== Plasmodium falciparum PF3D7_0532100 Early transcribed membrane protein 5 ==

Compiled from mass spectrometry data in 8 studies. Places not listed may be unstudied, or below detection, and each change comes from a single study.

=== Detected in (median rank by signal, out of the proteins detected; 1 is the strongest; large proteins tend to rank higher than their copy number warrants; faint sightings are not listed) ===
- asexual blood stage (Plasmodium falciparum with Homo sapiens): #150 of 5900 (1 study)
- cultured cells: #240 of 3500 (3 studies, 140 to 440)
- cultured cells (Plasmodium falciparum with Homo sapiens): #480 of 2500 (1 study)
- gametocytes: #590 of 3300 (2 studies, 210 to 960)

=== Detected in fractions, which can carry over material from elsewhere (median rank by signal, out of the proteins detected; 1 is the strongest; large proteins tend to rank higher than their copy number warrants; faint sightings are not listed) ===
- gametocytes, 35-45% sucrose fraction: #82 of 1700 (1 study)
- gametocytes, 25-35% sucrose fraction: #90 of 1600 (1 study)
- gametocytes, 45-60% sucrose fraction: #130 of 1700 (1 study)

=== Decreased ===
- DPL deletion vs wild type, day 9 [Plasmodium falciparum IGP2 gametocytes in cultured human red blood cells]: 1.7× (n=4)

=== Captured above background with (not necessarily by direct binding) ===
- probe 1591 pull-down vs DMSO control [probe pull-downs from saponin-freed Plasmodium falciparum 3D7 blood-stage parasites]: quantified only in probe 1591 (n=3)